RAB13 (Ras-related protein Rab-13), Chlorocebus sabaeus [A0A0D9S5J3]

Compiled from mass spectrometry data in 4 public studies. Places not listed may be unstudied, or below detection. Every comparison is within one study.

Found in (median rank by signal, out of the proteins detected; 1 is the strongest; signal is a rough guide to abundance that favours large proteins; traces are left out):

  Vero E6 cells — no. 1300 of 5100 (2 studies, 610 to 2000)
  COS-7 cells — no. 2100 of 7900 (1 study)
  Vero E6 cells (Chlorocebus sabaeus with Severe acute respiratory syndrome coronavirus 2) — no. 1800 of 4400 (3 studies, 690 to 2500)